**MBP1 (Myrosinase-binding protein 1) in Arabidopsis thaliana [Q9SAV0]**

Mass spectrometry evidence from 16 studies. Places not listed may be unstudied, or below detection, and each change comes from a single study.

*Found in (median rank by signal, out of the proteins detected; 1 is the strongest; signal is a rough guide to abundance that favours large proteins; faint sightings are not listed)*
* leaf epidermis	rank 560 of 3700 (1 study)
* leaf	rank 590 of 2600 (6 studies, 230 to 1500)
* leaf epidermis (Arabidopsis thaliana with Fusarium graminearum)	rank 760 of 3600 (1 study)
* embryo	rank 780 of 1900 (1 study)
* shoot	rank 2700 of 5300 (2 studies, 1800 to 3600)
* whole plant	rank 2900 of 4300 (1 study)

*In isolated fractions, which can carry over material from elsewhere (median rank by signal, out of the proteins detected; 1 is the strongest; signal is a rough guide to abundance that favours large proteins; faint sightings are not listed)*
* leaf, membranes	rank 510 of 2600 (1 study)
* inflorescence, nuclei-enriched extract	rank 820 of 3200 (1 study)

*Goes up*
* jasmonic acid vs control medium, in chromatin-enriched fraction of 5-day-old etiolated Arabidopsis thaliana Col-0 seedling shoots: quantified only in WT JA (n=2)
* low phosphate with jasmonic acid vs control medium, in chromatin-enriched fraction of 5-day-old etiolated Arabidopsis thaliana Col-0 seedling shoots: quantified only in WT low Pi+JA (n=3)
* jasmonic acid vs control medium, in chromatin-enriched fraction of 5-day-old etiolated Arabidopsis thaliana al6 mutant seedling shoots: quantified only in al6 JA (n=3)
* combined high light and chilling stress (72 h) vs control conditions, in Col-0, in rosette leaves of Arabidopsis thaliana Col-0 plants: 1.5x (n=3)
* hypk-3 mutant vs wild type, in leaves of Arabidopsis thaliana plants: 1.5x (n=3)
* snap33-1 mutant vs wild type, in 12-day-old Arabidopsis thaliana seedlings: 31x (n=3)